KREMEN1 (Kremen protein 1) in Homo sapiens

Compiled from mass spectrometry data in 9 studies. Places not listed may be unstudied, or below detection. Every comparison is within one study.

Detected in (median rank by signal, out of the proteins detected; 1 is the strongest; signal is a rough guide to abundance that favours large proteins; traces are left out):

urine	no. 1300 of 2200 (3 studies, 1100 to 1500)
SW620 cells	no. 5000 of 7200 (1 study)

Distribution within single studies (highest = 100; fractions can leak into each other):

HCC1419 cells 100, HCC1143 cells 65, T47D cells 45, MDA-MB-157 cells 42, down to CAL-51 cells 26

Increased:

chronic heat stress 39 °C for 1 day vs 37 °C, wild type [human HEK293T cells]: 2.5x (n=3)
chronic heat stress 39 °C for 4 days vs 37 °C, wild type [human HEK293T cells]: 2.8x (n=3)
chronic heat stress 39 °C for 1 day vs 37 °C, Hsp90α knockout [human HEK293T cells]: 3.1x (n=3)
chronic heat stress 39 °C for 4 days vs 37 °C, Hsp90α knockout [human HEK293T cells]: 2.8x (n=3); this study has 2 more such comparisons

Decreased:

nsp15 H235A EndoU mutant vs wild-type SARS-CoV-2 (72 h) [human stem cell-derived lung alveolar type II epithelial cells]: 2.5x (n=3)
nsp15 K290A EndoU mutant vs wild-type SARS-CoV-2 (72 h) [human stem cell-derived lung alveolar type II epithelial cells]: 2.7x (n=3)
12 h after enzymatic dissociation vs undissociated monolayer [human induced pluripotent stem cell-derived retinal pigment epithelium monolayers]: 1.8x (n=3)
48 h after enzymatic dissociation vs undissociated monolayer [human induced pluripotent stem cell-derived retinal pigment epithelium monolayers]: 2x (n=3)
recipients 4 weeks after transplantation vs donors before transplantation [urine of people in living kidney transplantation]: 2x (n=23)